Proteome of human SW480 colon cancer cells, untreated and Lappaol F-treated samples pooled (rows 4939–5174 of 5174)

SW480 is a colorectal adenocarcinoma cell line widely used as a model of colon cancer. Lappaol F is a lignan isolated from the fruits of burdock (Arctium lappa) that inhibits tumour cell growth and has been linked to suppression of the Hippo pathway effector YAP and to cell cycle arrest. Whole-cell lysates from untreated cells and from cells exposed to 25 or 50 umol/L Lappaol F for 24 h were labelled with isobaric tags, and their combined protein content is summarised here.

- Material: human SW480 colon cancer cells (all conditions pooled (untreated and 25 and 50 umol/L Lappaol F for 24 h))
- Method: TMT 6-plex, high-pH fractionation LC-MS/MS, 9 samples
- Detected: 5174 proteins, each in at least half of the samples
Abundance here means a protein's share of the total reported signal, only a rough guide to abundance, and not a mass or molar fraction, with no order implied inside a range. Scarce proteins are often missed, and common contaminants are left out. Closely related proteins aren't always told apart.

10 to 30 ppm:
ACBD5; AJUBA; ANTKMT; APTX; ARPIN; ARPP19; BORCS5; CDCA3; CDK4.
CHRAC1; CLEC16A; CSNK1E; CSNK1G3/CSNK1G2; DDX55; DECR2; DEF6; DOP1B; EAPP.
EPM2AIP1; EREG; ERICH1; FAM118A; FBRS; FRMD8; GPATCH11; HMG20A; HPS5.
IGSF8; IMP4; IRF2BP2; IRS1; KHNYN; KMT2D; LDAH; LRCH1; MAGI3.
MGAT2; MIB1; MRPL28; MRPS24; MST1R; MTHFS; NCOA2; NCOA7; NDUFAF5.
NFKBIB; NOPCHAP1; P4HTM; PEX1; PFKFB2; PHF8; PSTPIP2; RAD17; RSAD1.
SBF1; SLC30A1; SLC30A7; SLC5A6; SMG6; SPAG1; SRC; SSBP3; TBC1D2B.
THAP11; TMEM237; TPM1; TRAF2; TTF1; VARS2; VMP1; WDR13; WDR54.
YIF1B; ZNF91.

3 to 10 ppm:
ACOT11; AGAP3; ALKBH8; AMD1; ANAPC16; ANKRD39; ANO6; APPL1; ATXN7; AXIN1; B4GALT7; BLOC1S4; BOLA1; BRD7; BTBD1; BTBD2.
CASP7; CCNT2; CDC25B; CDCA5; CEP83; CHM; CHMP6; CHST14; CMTM6; COL2A1; COL4A1/COL4A5; COPS7B; COX7B; CUEDC1; DCAF15; DDX12P.
DENND11; DHTKD1; DIP2C; DNAJC17; DNAL1; DPH6; ECT2; EPB41L5; ERF; ERRFI1; EXTL2; FEM1B; FKBPL; FNTB; FRAS1; FUNDC2.
FYCO1; GEMIN8; GOSR2; HEXIM2; HGFAC; HJURP; HSPG2; IL17RA; ING5; IQSEC1; JAG2; KIAA0930; KIF20A; LAMB2; LARP1B; LCLAT1.
LMAN2L; LRRC20; MAGED1; MAP4K3; MAPK15; MARVELD3; MCEE; MED25; METTL2A/METTL2B; MICA; MMS22L; MOSPD1; MPV17; MRPL51; MRPL57; MVK.
NDUFA6; NDUFAF8; NEO1; NFKBIL1; NT5C3B; NUDT16; ODF2; OGFOD3; OSGEPL1; PAAF1; PALM; PARP2; PDSS2; PGK2; PHC3; PITPNC1.
PITPNM1; POC5; PPP1R14B; PRAF2; PRELID3B; PSEN1; PTRH1; PVR; PWWP2A; R3HCC1; RABAC1; RABEP2; RAPGEF2; RB1CC1; RBFOX2/RBFOX1/RBFOX3; RETREG2.
RNF149; RNF5; RPS6KB2; RPUSD3; SAMD4B; SARAF; SCD5; SECISBP2; SIL1; SLIT1; SMPDL3B; STARD5; STX16; STX4; TADA2B; TAF10.
TAF12; TAF5; TAMM41; TEDC1; TMEM135; TNRC6A; TOR3A; TRAF3IP1; TRIM41; TRIM56; TRPC4AP; TSPAN10; TSPO; TUBB8; TUT1; UFSP2.
USP42; VGF; VPS41; WASHC4; WDR7; WDR83; WRAP53; ZCRB1; ZFP36L1; ZFP36L2; ZNF579; ZNF580; ZNF808/ZNF578/ZNF611; ZNFX1.

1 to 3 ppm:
CCNL1; LYRM4; TUBGCP5.

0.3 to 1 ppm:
TULP3.